## CELE_T10E9.4 – Domain of unknown function DX domain-containing protein, Caenorhabditis elegans [O01600]

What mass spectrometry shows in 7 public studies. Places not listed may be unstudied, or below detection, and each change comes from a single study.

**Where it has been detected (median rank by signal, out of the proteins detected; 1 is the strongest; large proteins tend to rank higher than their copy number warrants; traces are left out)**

- young adult [no. 2200 of 5200 (2 studies, 1100 to 3400)]
- whole body [no. 3100 of 5200 (2 studies, 3000 to 3100)]
- whole animal [no. 4100 of 6000 (1 study)]

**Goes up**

- adult day 10 vs adult day 1, in single whole adult Caenorhabditis elegans worms: 2.4-fold (n=10)
- adult day 10 vs adult day 5, in single whole adult Caenorhabditis elegans worms: 8.4-fold (n=10)
- GCN1 mutant vs wild type, young, in polysome fraction of Caenorhabditis elegans: 2.1-fold (n=3)

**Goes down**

- cisplatin (300 ug/ml, 6 h) vs untreated, in sek-1 mutants, in 1-day-old adult Caenorhabditis elegans sek-1 mutant worms: 1.3-fold (n=4)